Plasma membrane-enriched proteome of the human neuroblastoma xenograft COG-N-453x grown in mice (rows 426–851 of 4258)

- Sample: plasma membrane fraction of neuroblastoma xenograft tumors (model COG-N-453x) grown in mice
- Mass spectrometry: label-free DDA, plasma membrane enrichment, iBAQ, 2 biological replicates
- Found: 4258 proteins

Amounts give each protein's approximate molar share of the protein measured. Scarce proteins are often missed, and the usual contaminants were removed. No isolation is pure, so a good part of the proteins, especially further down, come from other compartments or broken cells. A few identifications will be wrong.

Signal recognition particle receptor subunit beta (SRPRB): 0.045%; Dolichyl-diphosphooligosaccharide--protein glycosyltransferase subunit STT3A (STT3A): 0.045%; Small ribosomal subunit protein eS28 (RPS28): 0.045%; NADH dehydrogenase [ubiquinone] 1 beta subcomplex subunit 11, mitochondrial (NDUFB11): 0.045%; Tropomyosin alpha-3 chain (TPM3): 0.045%; Protein sprouty homolog 4 (SPRY4): 0.045%; Metal cation symporter ZIP14 (SLC39A14): 0.045%; Small ribosomal subunit protein uS11 (RPS14): 0.045%; Midkine (MDK): 0.045%; Myosin light polypeptide 6 (MYL6): 0.044%; Large ribosomal subunit protein uL13 (RPL13A): 0.044%.
Septin-2 (SEPTIN2): 0.044%; ER lumen protein-retaining receptor 1 (KDELR1): 0.044%; Proteasome subunit beta type-4 (PSMB4): 0.044%; Caveolin-1 (CAV1): 0.044%; NADH dehydrogenase [ubiquinone] 1 alpha subcomplex subunit 12 (NDUFA12): 0.044%; Band 3 anion transport protein (SLC4A1): 0.044%; Myeloid-associated differentiation marker (MYADM): 0.043%; Sigma intracellular receptor 2 (TMEM97): 0.043%; Paralemmin-1 (PALM): 0.043%; Barrier-to-autointegration factor (BANF1): 0.043%; Ras-related protein Rap-2c (RAP2C): 0.043%.
Peroxiredoxin-6 (PRDX6): 0.043%; 55 kDa erythrocyte membrane protein (MPP1): 0.043%; Large ribosomal subunit protein uL30 (RPL7): 0.043%; Fatty acid synthase (FASN): 0.043%; Nucleosome assembly protein 1-like 4 (NAP1L4): 0.042%; Transmembrane 9 superfamily member 3 (TM9SF3): 0.042%; ATP-binding cassette sub-family B member 6 (ABCB6): 0.042%; T-complex protein 1 subunit gamma (CCT3): 0.042%; Proteasome subunit alpha type-3 (PSMA3): 0.042%; Cell division control protein 42 homolog (CDC42): 0.042%; CDP-diacylglycerol--inositol 3-phosphatidyltransferase (CDIPT): 0.042%.
Proliferating cell nuclear antigen (PCNA): 0.042%; Cytochrome c oxidase subunit 7C, mitochondrial (COX7C): 0.042%; ATP synthase F(0) complex subunit g, mitochondrial (ATP5MG): 0.042%; X-ray repair cross-complementing protein 5 (XRCC5): 0.042%; Vesicle-associated membrane protein 2 (VAMP2): 0.041%; Golgi integral membrane protein 4 (GOLIM4): 0.041%; Stress-induced-phosphoprotein 1 (STIP1): 0.041%; Large ribosomal subunit protein uL14 (RPL23): 0.041%; Poly(rC)-binding protein 1 (PCBP1): 0.041%; Thioredoxin-related transmembrane protein 1 (TMX1): 0.041%; Spliceosome RNA helicase DDX39B (DDX39B): 0.04%.
Vimentin (VIM): 0.04%; Sodium-dependent noradrenaline transporter (SLC6A2): 0.04%; Synaptic vesicle membrane protein VAT-1 homolog (VAT1): 0.04%; Large ribosomal subunit protein bL12m (MRPL12): 0.04%; Clathrin light chain A (CLTA): 0.04%; Ras-related protein Rab-3D (RAB3D): 0.04%; Ceramide synthase 2 (CERS2): 0.04%; Serine/threonine-protein phosphatase 2A catalytic subunit alpha isoform (PPP2CA): 0.039%; Malate dehydrogenase, cytoplasmic (MDH1): 0.039%; Clusterin (CLU): 0.039%; Multidrug resistance-associated protein 1 (ABCC1): 0.039%.
Large ribosomal subunit protein eL15 (RPL15): 0.039%; Ragulator complex protein LAMTOR4 (LAMTOR4): 0.039%; Erlin-2 (ERLIN2): 0.039%; Guanine nucleotide-binding protein G(i) subunit alpha-1 (GNAI1): 0.039%; Metaxin-2 (MTX2): 0.039%; Dolichyl-diphosphooligosaccharide--protein glycosyltransferase subunit KCP2 (KRTCAP2): 0.038%; Mitochondrial import inner membrane translocase subunit Tim13 (TIMM13): 0.038%; Large ribosomal subunit protein eL36 (RPL36): 0.038%; Inactive tyrosine-protein kinase 7 (PTK7): 0.038%; Splicing regulator ARVCF (ARVCF): 0.038%; Mitochondrial 2-oxoglutarate/malate carrier protein (SLC25A11): 0.038%.
Peroxiredoxin-4 (PRDX4): 0.038%; V-type proton ATPase subunit F (ATP6V1F): 0.038%; Synaptophysin (SYP): 0.037%; Serine/threonine-protein phosphatase PP1-beta catalytic subunit (PPP1CB): 0.037%; Small ribosomal subunit protein uS10 (RPS20): 0.037%; NADH dehydrogenase [ubiquinone] iron-sulfur protein 6, mitochondrial (NDUFS6): 0.037%; Small ribosomal subunit protein eS27 (RPS27): 0.037%; Heterogeneous nuclear ribonucleoprotein D0 (HNRNPD): 0.037%; 10 kDa heat shock protein, mitochondrial (HSPE1): 0.037%; Platelet-activating factor acetylhydrolase IB subunit alpha1 (PAFAH1B3): 0.037%; Signal recognition particle 9 kDa protein (SRP9): 0.036%.
Protein FAM162A (FAM162A): 0.036%; DnaJ homolog subfamily A member 1 (DNAJA1): 0.036%; Heat shock 70 kDa protein 4 (HSPA4): 0.036%; Inactive ubiquitin thioesterase OTULINL (OTULINL): 0.036%; Signal peptidase complex catalytic subunit SEC11A (SEC11A): 0.036%; Neuropilin-1 (NRP1): 0.036%; Dehydrogenase/reductase SDR family member 7 (DHRS7): 0.036%; Activator of 90 kDa heat shock protein ATPase homolog 1 (AHSA1): 0.036%; Golgi membrane protein 1 (GOLM1): 0.036%; NADH dehydrogenase [ubiquinone] 1 beta subcomplex subunit 5, mitochondrial (NDUFB5): 0.036%; Large ribosomal subunit protein uL29 (RPL35): 0.036%.
Signal peptide peptidase (HM13): 0.035%; Type 1 phosphatidylinositol 4,5-bisphosphate 4-phosphatase (PIP4P1): 0.035%; Elongin-C (ELOC): 0.035%; Cytochrome c (CYCS): 0.035%; Small ribosomal subunit protein uS15 (RPS13): 0.035%; Proteasome subunit beta type-3 (PSMB3): 0.035%; Tricarboxylate transport protein, mitochondrial (SLC25A1): 0.035%; T-complex protein 1 subunit alpha (TCP1): 0.035%; Glypican-1 (GPC1): 0.035%; Proteasome subunit alpha type-4 (PSMA4): 0.035%; Macrophage migration inhibitory factor (MIF): 0.035%.
Large ribosomal subunit protein eL24 (RPL24): 0.035%; Apolipoprotein C-I (APOC1): 0.035%; F-actin-capping protein subunit alpha-1 (CAPZA1): 0.034%; Protein canopy homolog 3 (CNPY3): 0.034%; NADH dehydrogenase [ubiquinone] 1 alpha subcomplex subunit 2 (NDUFA2): 0.034%; Elongation factor 1-gamma (EEF1G): 0.034%; Guanine nucleotide-binding protein G(z) subunit alpha (GNAZ): 0.034%; Dynein light chain 2, cytoplasmic (DYNLL2): 0.034%; NADH dehydrogenase [ubiquinone] iron-sulfur protein 2, mitochondrial (NDUFS2): 0.034%; Glypican-2 (GPC2): 0.034%; MICOS complex subunit MIC25 (CHCHD6): 0.034%.
Protein S100-A10 (S100A10): 0.034%; Syntaxin-4 (STX4): 0.034%; Prostaglandin E synthase 3 (PTGES3): 0.034%; Cytochrome c oxidase assembly factor 3 homolog, mitochondrial (COA3): 0.034%; Pannexin-1 (PANX1): 0.034%; Mitochondrial import inner membrane translocase subunit Tim9 (TIMM9): 0.034%; T-complex protein 1 subunit theta (CCT8): 0.034%; Small ribosomal subunit protein uS17 (RPS11): 0.033%; NADH dehydrogenase [ubiquinone] iron-sulfur protein 3, mitochondrial (NDUFS3): 0.033%; Rab GDP dissociation inhibitor alpha (GDI1): 0.033%; Melanoma-associated antigen 4 (MAGEA4): 0.033%.
Band 4.1-like protein 3 (EPB41L3): 0.033%; Nucleobindin-2 (NUCB2): 0.033%; Apoptosis-inducing factor 1, mitochondrial (AIFM1): 0.033%; Large ribosomal subunit protein uL6 (RPL9): 0.033%; Protein jagunal homolog 1 (JAGN1): 0.033%; Oligosaccharyltransferase complex subunit OSTC (OSTC): 0.033%; Small ribosomal subunit protein eS12 (RPS12): 0.033%; Heterogeneous nuclear ribonucleoproteins A2/B1 (HNRNPA2B1): 0.033%; Protein RER1 (RER1): 0.033%; Protein SEC13 homolog (SEC13): 0.033%; Cell surface glycoprotein MUC18 (MCAM): 0.032%.
CDGSH iron-sulfur domain-containing protein 1 (CISD1): 0.032%; Ras-related protein Rab-2B (RAB2B): 0.032%; Tubulin-specific chaperone A (TBCA): 0.032%; Electrogenic aspartate/glutamate antiporter SLC25A13, mitochondrial (SLC25A13): 0.032%; Large ribosomal subunit protein eL38 (RPL38): 0.032%; Kinectin (KTN1): 0.032%; Dolichyl-diphosphooligosaccharide--protein glycosyltransferase subunit TMEM258 (TMEM258): 0.032%; Peptidyl-prolyl cis-trans isomerase FKBP8 (FKBP8): 0.032%; Cation-dependent mannose-6-phosphate receptor (M6PR): 0.031%; Calcineurin B homologous protein 1 (CHP1): 0.031%; Ras-related protein Rab-3A (RAB3A): 0.031%.
Elongation factor 1-delta (EEF1D): 0.031%; Mannose-P-dolichol utilization defect 1 protein (MPDU1): 0.031%; Small ribosomal subunit protein uS3 (RPS3): 0.031%; Ras-related protein Rab-18 (RAB18): 0.031%; Golgi-associated plant pathogenesis-related protein 1 (GLIPR2): 0.031%; Translocation protein SEC63 homolog (SEC63): 0.031%; SUMO-conjugating enzyme UBC9 (UBE2I): 0.031%; RuvB-like 1 (RUVBL1): 0.031%; Syntenin-1 (SDCBP): 0.031%; Unconventional myosin-Ib (MYO1B): 0.031%; AP-2 complex subunit beta (AP2B1): 0.031%.
N(G),N(G)-dimethylarginine dimethylaminohydrolase 1 (DDAH1): 0.031%; ProSAAS (PCSK1N): 0.031%; Coiled-coil-helix-coiled-coil-helix domain-containing protein 2 (CHCHD2/CHCHD2P9): 0.03%; Tyrosine 3-monooxygenase (TH): 0.03%; Actin-related protein 3 (ACTR3): 0.03%; NADH dehydrogenase [ubiquinone] 1 alpha subcomplex subunit 6 (NDUFA6): 0.03%; Synaptojanin-2-binding protein (SYNJ2BP): 0.03%; Cell cycle exit and neuronal differentiation protein 1 (CEND1): 0.03%; Procollagen C-endopeptidase enhancer 1 (PCOLCE): 0.03%; Proteasome subunit beta type-5 (PSMB5): 0.029%; Cytochrome c oxidase subunit 2 (MT-CO2): 0.029%.
Integrin alpha-1 (ITGA1): 0.029%; Histone H1.10 (H1-10): 0.029%; Mitochondrial proton/calcium exchanger protein (LETM1): 0.029%; Heterogeneous nuclear ribonucleoprotein A1 (HNRNPA1/HNRNPA1L2): 0.029%; Small ribosomal subunit protein uS13 (RPS18): 0.029%; ER membrane protein complex subunit 5 (MMGT1): 0.029%; Proteasome subunit beta type-1 (PSMB1): 0.029%; Platelet-activating factor acetylhydrolase IB subunit alpha2 (PAFAH1B2): 0.029%; Small ribosomal subunit protein uS8 (RPS15A): 0.029%; G protein-regulated inducer of neurite outgrowth 1 (GPRIN1): 0.029%; Small ribosomal subunit protein uS2 (RPSA): 0.029%.
Sorting and assembly machinery component 50 homolog (SAMM50): 0.029%; Tyrosine-protein phosphatase non-receptor type 1 (PTPN1): 0.029%; Protein lin-7 homolog A (LIN7A): 0.029%; FERM, ARHGEF and pleckstrin domain-containing protein 1 (FARP1): 0.029%; Sortilin (SORT1): 0.029%; Cytoplasmic dynein 1 intermediate chain 2 (DYNC1I2): 0.029%; Ras-related protein Rab-5A (RAB5A): 0.029%; Syntaxin-16 (STX16): 0.029%; Protein arginine N-methyltransferase 1 (PRMT1): 0.028%; Peripheral plasma membrane protein CASK (CASK): 0.028%; Large ribosomal subunit protein uL24 (RPL26): 0.028%.
Glucose-6-phosphatase 3 (G6PC3): 0.028%; Prefoldin subunit 4 (PFDN4): 0.028%; Large ribosomal subunit protein eL42 (RPL36A): 0.028%; Ras-related protein Rab-1B (RAB1B): 0.028%; Seizure 6-like protein 2 (SEZ6L2): 0.028%; CAAX prenyl protease 1 homolog (ZMPSTE24): 0.027%; Protein XRP2 (RP2): 0.027%; Trifunctional enzyme subunit alpha, mitochondrial (HADHA): 0.027%; Vacuolar protein sorting-associated protein 29 (VPS29): 0.027%; Syntaxin-2 (STX2): 0.027%; T-complex protein 1 subunit zeta (CCT6A): 0.027%.
Dolichol-phosphate mannosyltransferase subunit 1 (DPM1): 0.027%; Golgin subfamily A member 7 (GOLGA7): 0.027%; Destrin (DSTN): 0.027%; Translin (TSN): 0.027%; ADP-ribosylation factor-like protein 10 (ARL10): 0.027%; ER membrane protein complex subunit 2 (EMC2): 0.027%; Rab GDP dissociation inhibitor beta (GDI2): 0.027%; ELMO domain-containing protein 2 (ELMOD2): 0.027%; Secretogranin-1 (CHGB): 0.026%; BRI3-binding protein (BRI3BP): 0.026%; Retinol-binding protein 1 (RBP1): 0.026%.
Heterogeneous nuclear ribonucleoprotein U (HNRNPU): 0.026%; Endoplasmic reticulum membrane protein complex subunit 7 (EMC7): 0.026%; Myosin light chain 6B (MYL6B): 0.026%; Endoplasmic reticulum resident protein 44 (ERP44): 0.026%; Proteasome subunit beta type-6 (PSMB6): 0.026%; Actin-related protein 2/3 complex subunit 4 (ARPC4): 0.026%; Thioredoxin-dependent peroxide reductase, mitochondrial (PRDX3): 0.026%; Dihydropyrimidinase-related protein 5 (DPYSL5): 0.026%; Anoctamin-6 (ANO6): 0.026%; Myelin protein zero-like protein 1 (MPZL1): 0.026%; Y+L amino acid transporter 2 (SLC7A6): 0.026%.
NADH dehydrogenase [ubiquinone] 1 alpha subcomplex subunit 10, mitochondrial (NDUFA10): 0.026%; Cartilage-associated protein (CRTAP): 0.026%; Vesicle transport through interaction with t-SNAREs homolog 1B (VTI1B): 0.026%; Ras-related protein Rab-3C (RAB3C): 0.026%; PRA1 family protein 3 (ARL6IP5): 0.026%; Phospholipid-transporting ATPase IA (ATP8A1): 0.026%; F-actin-capping protein subunit alpha-2 (CAPZA2): 0.025%; NADH dehydrogenase [ubiquinone] iron-sulfur protein 8, mitochondrial (NDUFS8): 0.025%; Heparan sulfate 2-O-sulfotransferase 1 (HS2ST1): 0.025%; Stromal cell-derived factor 2 (SDF2): 0.025%; Coxsackievirus and adenovirus receptor (CXADR): 0.025%.
Serine/threonine-protein phosphatase PGAM5, mitochondrial (PGAM5): 0.025%; Gamma-enolase (ENO2): 0.025%; Ras-related protein Rab-21 (RAB21): 0.025%; Small ribosomal subunit protein eS17 (RPS17): 0.025%; THO complex subunit 4 (ALYREF): 0.025%; Proteasome subunit alpha type-1 (PSMA1): 0.025%; Neutral amino acid transporter B(0) (SLC1A5): 0.025%; NADH dehydrogenase [ubiquinone] flavoprotein 2, mitochondrial (NDUFV2): 0.025%; ER membrane protein complex subunit 8 (EMC8): 0.025%; Solute carrier family 12 member 2 (SLC12A2): 0.025%; T-complex protein 1 subunit eta (CCT7): 0.025%.
3-hydroxyacyl-CoA dehydrogenase type-2 (HSD17B10): 0.025%; BolA-like protein 2 (BOLA2): 0.025%; Transmembrane protein 33 (TMEM33): 0.025%; Syntaxin-1B (STX1B): 0.024%; Ras-related protein Ral-B (RALB): 0.024%; LRP chaperone MESD (MESD): 0.024%; Neutral amino acid transporter A (SLC1A4): 0.024%; Cullin-associated NEDD8-dissociated protein 1 (CAND1): 0.024%; Importin-5 (IPO5): 0.024%; Carnitine O-palmitoyltransferase 1, liver isoform (CPT1A): 0.024%; Parkinson disease protein 7 (PARK7): 0.024%.
Angiotensin-converting enzyme (ACE): 0.024%; Phosphatidate cytidylyltransferase 2 (CDS2): 0.024%; Heme oxygenase 2 (HMOX2): 0.024%; Heterogeneous nuclear ribonucleoprotein H (HNRNPH1): 0.023%; Plexin-B2 (PLXNB2): 0.023%; Gamma-secretase subunit APH-1A (APH1A): 0.023%; Protein FAM3C (FAM3C): 0.023%; Ubiquitin thioesterase OTUB1 (OTUB1): 0.023%; Atlastin-1 (ATL1): 0.023%; ER membrane protein complex subunit 3 (EMC3): 0.023%; NADH dehydrogenase [ubiquinone] 1 beta subcomplex subunit 6 (NDUFB6): 0.023%.
Overexpressed in colon carcinoma 1 protein (OCC1): 0.023%; Monocarboxylate transporter 4 (SLC16A3): 0.023%; Zinc transporter ZIP10 (SLC39A10): 0.023%; Fatty acid CoA ligase Acsl3 (ACSL3): 0.023%; Dynamin-like GTPase OPA1, mitochondrial (OPA1): 0.023%; Junctional adhesion molecule C (JAM3): 0.023%; Adenosine 3'-phospho 5'-phosphosulfate transporter 1 (SLC35B2): 0.023%; Septin-7 (SEPTIN7): 0.023%; Elongin-B (ELOB): 0.023%; Protein kinase C alpha type (PRKCA): 0.023%; 2-hydroxyacyl-CoA lyase 2 (ILVBL): 0.023%.
RuvB-like 2 (RUVBL2): 0.023%; Choline/ethanolamine transporter FLVCR1 (FLVCR1): 0.023%; Acylglycerol kinase, mitochondrial (AGK): 0.023%; Exportin-1 (XPO1): 0.022%; Heat shock protein 105 kDa (HSPH1): 0.022%; Ras-related protein Rab-5B (RAB5B): 0.022%; Plasma membrane calcium-transporting ATPase 3 (ATP2B3): 0.022%; Protein transport protein Sec61 subunit alpha isoform 1 (SEC61A1): 0.022%; Large ribosomal subunit protein eL32 (RPL32): 0.022%; Copine-3 (CPNE3): 0.022%; D-3-phosphoglycerate dehydrogenase (PHGDH): 0.022%.
F-actin-capping protein subunit beta (CAPZB): 0.022%; GTPase KRas (KRAS): 0.022%; Dolichyl-diphosphooligosaccharide--protein glycosyltransferase subunit STT3B (STT3B): 0.022%; Histone H1.3 (H1-3): 0.022%; UV excision repair protein RAD23 homolog B (RAD23B): 0.022%; Phospholipid-transporting ATPase IG (ATP11C): 0.022%; Creatine kinase U-type, mitochondrial (CKMT1A): 0.022%; Ubiquitin-conjugating enzyme E2 G2 (UBE2G2): 0.022%; Saccharopine dehydrogenase-like oxidoreductase (SCCPDH): 0.022%; Neudesin (NENF): 0.022%; UDP-glucose:glycoprotein glucosyltransferase 1 (UGGT1): 0.022%.
SLC35A4 upstream open reading frame protein (SLC35A4): 0.021%; Small ribosomal subunit protein eS19 (RPS19): 0.021%; Ras-related protein Rab-8A (RAB8A): 0.021%; Diablo IAP-binding mitochondrial protein (DIABLO): 0.021%; AP-2 complex subunit alpha-2 (AP2A2): 0.021%; Ubiquitin-like modifier-activating enzyme 1 (UBA1): 0.021%; Lactoylglutathione lyase (GLO1): 0.021%; T-complex protein 1 subunit delta (CCT4): 0.021%; Thioredoxin domain-containing protein 12 (TXNDC12): 0.021%; NADH dehydrogenase [ubiquinone] iron-sulfur protein 7, mitochondrial (NDUFS7): 0.021%; NADH dehydrogenase [ubiquinone] 1 subunit C2 (NDUFC2/NDUFC2-KCTD14): 0.021%.
Putative lipid scramblase CLPTM1 (CLPTM1): 0.021%; Protein THEM6 (THEM6): 0.021%; Immunoglobulin superfamily member 3 (IGSF3): 0.021%; Peptidyl-prolyl cis-trans isomerase FKBP4 (FKBP4): 0.021%; Secretogranin-3 (SCG3): 0.021%; Mitochondrial import inner membrane translocase subunit Tim23 (TIMM23/TIMM23B): 0.021%; Translocon-associated protein subunit alpha (SSR1): 0.021%; Trifunctional enzyme subunit beta, mitochondrial (HADHB): 0.021%; Cytochrome c oxidase subunit 7A2-like, mitochondrial (COX7A2L): 0.021%; Cytoplasmic dynein 1 heavy chain 1 (DYNC1H1): 0.021%; Disintegrin and metalloproteinase domain-containing protein 10 (ADAM10): 0.021%.
Septin-11 (SEPTIN11): 0.021%; Golgi SNAP receptor complex member 2 (GOSR2): 0.021%; ATP synthase F(0) complex subunit 8 (MT-ATP8): 0.021%; Sodium-coupled neutral amino acid symporter 2 (SLC38A2): 0.021%; Heterogeneous nuclear ribonucleoprotein Q (SYNCRIP): 0.02%; V-type proton ATPase subunit D (ATP6V1D): 0.02%; Transmembrane protein 87A (TMEM87A): 0.02%; NADH dehydrogenase [ubiquinone] 1 beta subcomplex subunit 8, mitochondrial (NDUFB8): 0.02%; Ubiquitin-fold modifier 1 (UFM1): 0.02%; MICOS complex subunit MIC26 (APOO): 0.02%; DNA repair nuclease/redox regulator APEX1 (APEX1): 0.02%.
T-cell immunomodulatory protein (ITFG1): 0.02%; Importin subunit beta-1 (KPNB1): 0.02%; Polypyrimidine tract-binding protein 1 (PTBP1): 0.02%; Carboxypeptidase D (CPD): 0.02%; Transmembrane emp24 domain-containing protein 1 (TMED1): 0.02%; Mitochondrial Rho GTPase 2 (RHOT2): 0.02%; Guanine nucleotide-exchange factor SEC12 (PREB): 0.02%; Poly [ADP-ribose] polymerase 1 (PARP1): 0.02%; NADH dehydrogenase [ubiquinone] 1 alpha subcomplex subunit 7 (NDUFA7): 0.02%; Succinate dehydrogenase [ubiquinone] iron-sulfur subunit, mitochondrial (SDHB): 0.02%; 26S proteasome regulatory subunit 10B (PSMC6): 0.02%.
Oxysterol-binding protein-related protein 8 (OSBPL8): 0.019%; 2',3'-cyclic-nucleotide 3'-phosphodiesterase (CNP): 0.019%; Pyruvate dehydrogenase E1 component subunit beta, mitochondrial (PDHB): 0.019%; Heterogeneous nuclear ribonucleoprotein A3 (HNRNPA3): 0.019%; F-box only protein 7 (FBXO7): 0.019%; Mitochondrial import receptor subunit TOM5 homolog (TOMM5): 0.019%; ER membrane protein complex subunit 1 (EMC1): 0.019%; Cell cycle control protein 50A (TMEM30A): 0.019%; Protein NipSnap homolog 1 (NIPSNAP1): 0.019%; Transmembrane protein 192 (TMEM192): 0.019%; Eukaryotic translation initiation factor 5A-1 (EIF5A/EIF5AL1): 0.019%.
Tyrosine-protein kinase transmembrane receptor ROR2 (ROR2): 0.019%; 26S proteasome regulatory subunit 8 (PSMC5): 0.019%; Large ribosomal subunit protein eL34 (RPL34): 0.019%; Aldehyde dehydrogenase family 3 member A2 (ALDH3A2): 0.019%; ADP-dependent glucokinase (ADPGK): 0.019%; Vesicle-associated membrane protein 7 (VAMP7): 0.019%; Aldo-keto reductase family 1 member B1 (AKR1B1): 0.019%; Dynein axonemal heavy chain 5 (DNAH5): 0.019%; Peptidyl-prolyl cis-trans isomerase FKBP3 (FKBP3): 0.019%; Proteasome subunit beta type-2 (PSMB2): 0.019%; Hemoglobin subunit delta (HBD): 0.019%.
Mitochondrial fission 1 protein (FIS1): 0.019%; T-complex protein 1 subunit epsilon (CCT5): 0.019%; Golgi SNAP receptor complex member 1 (GOSR1): 0.019%; Synaptotagmin-1 (SYT1): 0.018%; Lanosterol 14-alpha demethylase (CYP51A1): 0.018%; Cysteine-rich protein 2 (CRIP2): 0.018%; Flap endonuclease 1 (FEN1): 0.018%; ERO1-like protein alpha (ERO1A): 0.018%; Actin-related protein 2 (ACTR2): 0.018%; Stromal cell-derived factor 2-like protein 1 (SDF2L1): 0.018%; Thioredoxin domain-containing protein 5 (TXNDC5): 0.018%.
Vacuolar protein sorting-associated protein 45 (VPS45): 0.018%; Small ribosomal subunit protein uS4 (RPS9): 0.018%; RUS family member 1 (RUSF1): 0.018%; NADH-ubiquinone oxidoreductase chain 5 (MT-ND5): 0.018%; Lysophospholipase D GDPD1 (GDPD1): 0.018%; AP-2 complex subunit mu (AP2M1): 0.018%; Four and a half LIM domains protein 1 (FHL1): 0.018%; Translationally-controlled tumor protein (TPT1): 0.018%; Small ribosomal subunit protein eS4, X isoform (RPS4X): 0.018%; Histone-binding protein RBBP4 (RBBP4): 0.018%; Probable phospholipid-transporting ATPase IIA (ATP9A): 0.018%.
Dolichyl-phosphate beta-glucosyltransferase (ALG5): 0.018%; Major facilitator superfamily domain-containing protein 9 (MFSD9): 0.018%; ADP-ribosylation factor 5 (ARF5): 0.018%; Cytochrome b-245 chaperone 1 (CYBC1): 0.018%; Histone H3.1 (H3C1/H3-4/H3-5): 0.018%; BET1-like protein (BET1L): 0.018%; Alpha-actinin-4 (ACTN4): 0.018%; Protein NDRG3 (NDRG3): 0.018%; Protein YIF1B (YIF1B): 0.018%; Peptidyl-prolyl cis-trans isomerase FKBP7 (FKBP7): 0.018%; CD151 antigen (CD151): 0.017%.
Interleukin enhancer-binding factor 2 (ILF2): 0.017%; Charged multivesicular body protein 1a (CHMP1A): 0.017%; WD repeat-containing protein 1 (WDR1): 0.017%; 26S proteasome non-ATPase regulatory subunit 7 (PSMD7): 0.017%; Profilin-2 (PFN2): 0.017%; Protein FAM234A (FAM234A): 0.017%; S-adenosylmethionine synthase isoform type-2 (MAT2A): 0.017%; Protein lin-7 homolog C (LIN7C): 0.017%; FUN14 domain-containing protein 2 (FUNDC2): 0.017%; Calcyclin-binding protein (CACYBP): 0.017%; ADP/ATP translocase 1 (SLC25A4): 0.017%.
Sphingomyelin phosphodiesterase 3 (SMPD3): 0.017%; Pituitary tumor-transforming gene 1 protein-interacting protein (PTTG1IP): 0.017%; Zinc finger and BTB domain-containing protein 14 (ZBTB14): 0.017%; Trans-Golgi network integral membrane protein 2 (TGOLN2): 0.017%; 7-dehydrocholesterol reductase (DHCR7): 0.017%; Syntaxin-7 (STX7): 0.017%; Serine palmitoyltransferase 1 (SPTLC1): 0.017%; N-terminal Xaa-Pro-Lys N-methyltransferase 1 (NTMT1): 0.017%; Ubiquitin-conjugating enzyme E2 L3 (UBE2L3/UBE2L5): 0.017%; Guanine nucleotide-binding protein G(I)/G(S)/G(O) subunit gamma-12 (GNG12): 0.017%; Endoplasmic reticulum transmembrane helix translocase (ATP13A1): 0.017%.
ATP-sensitive inward rectifier potassium channel 8 (KCNJ8): 0.017%; Heat shock protein 75 kDa, mitochondrial (TRAP1): 0.017%; Transmembrane emp24 domain-containing protein 3 (TMED3): 0.017%; NEDD8-conjugating enzyme Ubc12 (UBE2M): 0.017%; Ganglioside-induced differentiation-associated protein 1-like 1 (GDAP1L1): 0.017%; BOS complex subunit NCLN (NCLN): 0.017%; Protein GOLM2 (GOLM2): 0.017%; Synaptobrevin homolog YKT6 (YKT6): 0.017%.